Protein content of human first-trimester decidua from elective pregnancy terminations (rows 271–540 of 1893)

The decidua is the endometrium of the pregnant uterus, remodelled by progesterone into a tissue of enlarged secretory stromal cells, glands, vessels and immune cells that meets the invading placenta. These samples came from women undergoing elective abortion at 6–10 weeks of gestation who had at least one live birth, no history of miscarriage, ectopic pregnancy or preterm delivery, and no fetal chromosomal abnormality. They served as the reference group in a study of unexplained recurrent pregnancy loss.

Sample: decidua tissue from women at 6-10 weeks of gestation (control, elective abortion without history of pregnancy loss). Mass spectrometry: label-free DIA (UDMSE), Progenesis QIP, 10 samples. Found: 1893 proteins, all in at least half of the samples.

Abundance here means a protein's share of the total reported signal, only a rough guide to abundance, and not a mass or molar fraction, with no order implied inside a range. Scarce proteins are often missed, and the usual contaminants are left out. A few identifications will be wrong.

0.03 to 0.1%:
Very long-chain specific acyl-CoA dehydrogenase, mitochondrial (ACADVL); Aconitate hydratase, mitochondrial (ACO2); Actin, aortic smooth muscle (ACTA2/ACTG2); Alpha-actinin-3 (ACTN3); Actin-related protein 3 (ACTR3); Putative adhesion G protein-coupled receptor F2P (ADGRF2P); Adenylate kinase 2, mitochondrial (AK2); Aldo-keto reductase family 1 member B1 (AKR1B1); Ankyrin repeat domain-containing protein 35 (ANKRD35); Annexin A11 (ANXA11); Annexin A2 (ANXA2); AP-2 complex subunit alpha-1 (AP2A1); AP-2 complex subunit alpha-2 (AP2A2); AP-2 complex subunit mu (AP2M1); Adipocyte plasma membrane-associated protein (APMAP).
Apolipoprotein A-IV (APOA4); Coatomer subunit delta (ARCN1); Rho GTPase-activating protein 1 (ARHGAP1); Rho GTPase-activating protein 40 (ARHGAP40); Actin-related protein 2/3 complex subunit 2 (ARPC2); Actin-related protein 2/3 complex subunit 4 (ARPC4); Bifunctional purine biosynthesis protein ATIC (ATIC); V-type proton ATPase catalytic subunit A (ATP6V1A); V-type proton ATPase subunit B, brain isoform (ATP6V1B2/ATP6V1B1); V-type proton ATPase subunit H (ATP6V1H); Protein bicaudal D homolog 1 (BICD1); Flavin reductase (NADPH) (BLVRB); C4b-binding protein alpha chain (C4BPA); Complement component C9 (C9); Carbonic anhydrase 2 (CA2).
Voltage-dependent calcium channel subunit alpha-2/delta-3 (CACNA2D3); Calpain-1 catalytic subunit (CAPN1); F-actin-capping protein subunit alpha-1 (CAPZA1); F-actin-capping protein subunit alpha-2 (CAPZA2); Catalase (CAT); Caveolin-1 (CAV1/CAV3); Coiled-coil domain-containing protein 7 (CCDC7); Girdin (CCDC88A); T-complex protein 1 subunit gamma (CCT3); T-complex protein 1 subunit epsilon (CCT5); T-complex protein 1 subunit zeta (CCT6A); T-complex protein 1 subunit theta (CCT8); Cell division control protein 42 homolog (CDC42/RHOJ); Cadherin-13 (CDH13); Complement factor B (CFB).
CAP-Gly domain-containing linker protein 1 (CLIP1); Clusterin (CLU); Collagen alpha-1(XV) chain (COL15A1); Collagen alpha-1(XVIII) chain (COL18A1); Collagen alpha-1(V) chain (COL5A1); Coatomer subunit beta (COPB1); Coatomer subunit beta' (COPB2); Coatomer subunit gamma-1 (COPG1); Coronin-1A (CORO1A); Coronin-1C (CORO1C); Copine-1 (CPNE1); Copine-7 (CPNE7); Probable carboxypeptidase X1 (CPXM1); Alpha-crystallin B chain (CRYAB); Quinone oxidoreductase (CRYZ).
Citrate synthase, mitochondrial (CS); Catenin alpha-1 (CTNNA1); Cathepsin B (CTSB); Dolichyl-diphosphooligosaccharide--protein glycosyltransferase 48 kDa subunit (DDOST); ATP-dependent RNA helicase DDX1 (DDX1); ATP-dependent RNA helicase DDX3X (DDX3X); Probable ATP-dependent RNA helicase DDX5 (DDX5); Desmin (DES/DDI1/WWC3); ATP-dependent RNA helicase A (DHX9); Dynamin-1-like protein (DNM1L); Dynamin-2 (DNM2); Dipeptidyl peptidase 4 (DPP4); Elongation factor 1-beta (EEF1B2); eIF-2-alpha kinase GCN2 (EIF2AK4); Eukaryotic translation initiation factor 3 subunit A (EIF3A).
Eukaryotic initiation factor 4A-II (EIF4A2); Gamma-enolase (ENO2); Ectonucleotide pyrophosphatase/phosphodiesterase family member 1 (ENPP1); Bifunctional glutamate/proline--tRNA ligase (EPRS1); Endoplasmic reticulum resident protein 44 (ERP44); Electron transfer flavoprotein beta subunit lysine methyltransferase (ETFBKMT); Coagulation factor XIII A chain (F13A1); Phenylalanine--tRNA ligase beta subunit (FARSB); Fermitin family homolog 2 (FERMT2); Vascular endothelial growth factor receptor 1 (FLT1); Forkhead box protein L1 (FOXL1); FERM and PDZ domain-containing protein 1 (FRMPD1); Ferritin heavy chain (FTH1); Far upstream element-binding protein 1 (FUBP1); Glucose-6-phosphate 1-dehydrogenase (G6PD).
Glyceraldehyde-3-phosphate dehydrogenase (GAPDH); Golgi-associated kinase 1B (GASK1B); Glial fibrillary acidic protein (GFAP); Glutamine--fructose-6-phosphate aminotransferase [isomerizing] 1 (GFPT1); Glutamine synthetase (GLUL); Guanine nucleotide-binding protein G(i) subunit alpha-3 (GNAI3); Guanine nucleotide-binding protein G(t) subunit alpha-1 (GNAT1); Golgin subfamily A member 6C (GOLGA6C/GOLGA6D/GOLGA6A/…); Glutathione S-transferase kappa 1 (GSTK1); Glutathione S-transferase P (GSTP1); Glycogen [starch] synthase, muscle (GYS1); Histone H1.0 (H1-0); Histone H1.5 (H1-5); Hemoglobin subunit beta (HBB); Hemoglobin subunit delta (HBD).
Tyrosine-protein kinase HCK (HCK); HLA class II histocompatibility antigen, DRB1 beta chain (HLA-DRB1); High mobility group protein B3 (HMGB3); Heterogeneous nuclear ribonucleoprotein A3 (HNRNPA3); Heterogeneous nuclear ribonucleoprotein D0 (HNRNPD); Heterogeneous nuclear ribonucleoprotein D-like (HNRNPDL); Heterogeneous nuclear ribonucleoprotein R (HNRNPR); Histidine-rich glycoprotein (HRG); 3-hydroxyacyl-CoA dehydrogenase type-2 (HSD17B10); Peroxisomal multifunctional enzyme type 2 (HSD17B4); Heat shock protein HSP 90-beta (HSP90AB1); Heat shock 70 kDa protein 1A (HSPA1A/HSPA1B); Heat shock protein beta-6 (HSPB6); Heat shock protein 105 kDa (HSPH1/LYRM7); Isocitrate dehydrogenase [NADP] cytoplasmic (IDH1).
Immunoglobulin heavy constant gamma 1 (IGHG1); Immunoglobulin heavy constant gamma 2 (IGHG2); Immunoglobulin heavy constant gamma 3 (IGHG3); Alpha-internexin (INA); Integrin alpha-1 (ITGA1); Integrin alpha-V (ITGAV); Integrin beta-1 (ITGB1); Integrin beta-4 (ITGB4); Inter-alpha-trypsin inhibitor heavy chain H4 (ITIH4); BTB/POZ domain-containing protein KCTD12 (KCTD12); Far upstream element-binding protein 2 (KHSRP); Kinectin (KTN1); Cytosol aminopeptidase (LAP3); LIM and SH3 domain protein 1 (LASP1); Galectin-16 (LGALS16).
Protein ERGIC-53 (LMAN1); Amine oxidase [flavin-containing] A (MAOA); Amine oxidase [flavin-containing] B (MAOB); Microtubule-associated protein 4 (MAP4); Microtubule-associated protein RP/EB family member 1 (MAPRE1); 72 kDa type IV collagenase (MMP2); Matrix metalloproteinase-9 (MMP9); Myeloperoxidase (MPO/EPX); Cytochrome c oxidase subunit 2 (MT-CO2); Myb-binding protein 1A (MYBBP1A); Myosin-3 (MYH3); Myosin-7B (MYH7B); Myosin regulatory light chain 12A (MYL12A/MYL12B); Myosin light polypeptide 6 (MYL6); Unconventional myosin-Ic (MYO1C).
NADH dehydrogenase [ubiquinone] flavoprotein 1, mitochondrial (NDUFV1); Neurofilament light polypeptide (NEFL); Nucleolar protein 56 (NOP56); Mimecan (OGN); Otoferlin (OTOF); OTU domain-containing protein 7A (OTUD7A); Proliferation-associated protein 2G4 (PA2G4); Polyadenylate-binding protein 1-like (PABPC1L); Polyadenylate-binding protein 5 (PABPC5); Bifunctional 3'-phosphoadenosine 5'-phosphosulfate synthase 2 (PAPSS2); Parkinson disease protein 7 (PARK7); Poly [ADP-ribose] polymerase 1 (PARP1); Pyruvate carboxylase, mitochondrial (PC); Prenylcysteine oxidase 1 (PCYOX1); Programmed cell death 6-interacting protein (PDCD6IP).
Phosphatidylethanolamine-binding protein 1 (PEBP1); ATP-dependent 6-phosphofructokinase, platelet type (PFKP); Phosphoglucomutase-1 (PGM1); Phosphopentomutase (PGM2); Prohibitin 1 (PHB1); Phosphatidylinositol-binding clathrin assembly protein (PICALM); 1-phosphatidylinositol 4,5-bisphosphate phosphodiesterase gamma-2 (PLCG2); Plasminogen-like protein B (PLGLB1/PLGLA); Procollagen-lysine,2-oxoglutarate 5-dioxygenase 1 (PLOD1); Procollagen-lysine,2-oxoglutarate 5-dioxygenase 2 (PLOD2); Plastin-3 (PLS3); Periostin (POSTN); Protein phosphatase 1 regulatory subunit 7 (PPP1R7); Serine/threonine-protein phosphatase 2A 65 kDa regulatory subunit A alpha isoform (PPP2R1A); Peroxiredoxin-2 (PRDX2).
Peroxiredoxin-5, mitochondrial (PRDX5); Proteasome subunit beta type-1 (PSMB1); 26S proteasome regulatory subunit 6A (PSMC3); 26S proteasome non-ATPase regulatory subunit 12 (PSMD12); 26S proteasome non-ATPase regulatory subunit 3 (PSMD3); Proteasome activator complex subunit 1 (PSME1); Polypyrimidine tract-binding protein 1 (PTBP1); Prothymosin alpha (PTMA); Tyrosine-protein phosphatase non-receptor type 12 (PTPN12); Glycogen phosphorylase, brain form (PYGB); Pregnancy zone protein (PZP); Small ribosomal subunit protein RACK1 (RACK1); UV excision repair protein RAD23 homolog B (RAD23B/RAD23A); Retinoic acid-induced protein 1 (RAI1); RNA-binding Raly-like protein (RALYL).
GTP-binding nuclear protein Ran (RAN); Arginine--tRNA ligase, cytoplasmic (RARS1); RNA-binding motif protein, X-linked-like-2 (RBMXL2); REST corepressor 1 (RCOR1); Radixin (RDX); DNA repair protein REV1 (REV1); Rab-interacting lysosomal protein (RILP); Roundabout homolog 1 (ROBO1); Protein fantom (RPGRIP1L); Large ribosomal subunit protein uL11 (RPL12); Large ribosomal subunit protein eL14 (RPL14); Large ribosomal subunit protein eL18 (RPL18); Large ribosomal subunit protein uL14 (RPL23); Large ribosomal subunit protein uL23 (RPL23A); Large ribosomal subunit protein uL15 (RPL27A).
Large ribosomal subunit protein eL28 (RPL28); Large ribosomal subunit protein uL3 (RPL3/RPL3L); Large ribosomal subunit protein eL30 (RPL30); Large ribosomal subunit protein uL4 (RPL4); Large ribosomal subunit protein eL6 (RPL6); Large ribosomal subunit protein eL8 (RPL7A); Large ribosomal subunit protein uL2 (RPL8); Dolichyl-diphosphooligosaccharide--protein glycosyltransferase subunit 2 (RPN2); Small ribosomal subunit protein eS12 (RPS12); Small ribosomal subunit protein uS11 (RPS14); Small ribosomal subunit protein uS19 (RPS15); Small ribosomal subunit protein uS9 (RPS16); Small ribosomal subunit protein uS13 (RPS18); Small ribosomal subunit protein uS10 (RPS20); Small ribosomal subunit protein eS25 (RPS25).
Small ribosomal subunit protein eS6 (RPS6); Small ribosomal subunit protein eS8 (RPS8); Small ribosomal subunit protein uS4 (RPS9); Small ribosomal subunit protein uS2 (RPSA); Protein S100-A11 (S100A11); Protein S100-A9 (S100A9); Protein transport protein Sec31A (SEC31A); Alpha-1-antichymotrypsin (SERPINA3); Antithrombin-III (SERPINC1); Heparin cofactor 2 (SERPIND1); Plasma protease C1 inhibitor (SERPING1); Endophilin-A2 (SH3GL1); Band 3 anion transport protein (SLC4A1); Sphingomyelin phosphodiesterase 3 (SMPD3); Stromal interaction molecule 1 (STIM1).
Stress-induced-phosphoprotein 1 (STIP1); Stomatin (STOM); Steryl-sulfatase (STS); Protein SGT1 homolog (SUGT1); Heterogeneous nuclear ribonucleoprotein Q (SYNCRIP); Transaldolase (TALDO1); Trichoplein keratin filament-binding protein (TCHP); T-complex protein 1 subunit alpha (TCP1); Tyrosine-protein kinase Tec (TEC); Testis-specific protein TEX28 (TEX28); THAP domain-containing protein 11 (THAP11); Thrombospondin-1 (THBS1); Metalloproteinase inhibitor 3 (TIMP3); Transketolase (TKT); Transmembrane emp24 domain-containing protein 10 (TMED10).
Transmembrane emp24 domain-containing protein 9 (TMED9); Transmembrane protein 43 (TMEM43); Tensin-1 (TNS1); Tropomyosin alpha-4 chain (TPM4); Testis-specific gene 13 protein (TSGA13); Thioredoxin (TXN); Thioredoxin domain-containing protein 5 (TXNDC5); UDP-glucose:glycoprotein glucosyltransferase 1 (UGGT1); Cytochrome b-c1 complex subunit 1, mitochondrial (UQCRC1); Non-selective voltage-gated ion channel VDAC1 (VDAC1); WD repeat-containing protein 1 (WDR1); 3'-5' RNA helicase YTHDC2 (YTHDC2); 14-3-3 protein beta/alpha (YWHAB); Zinc finger and BTB domain-containing protein 1 (ZBTB1); Zinc finger protein 518A (ZNF518A).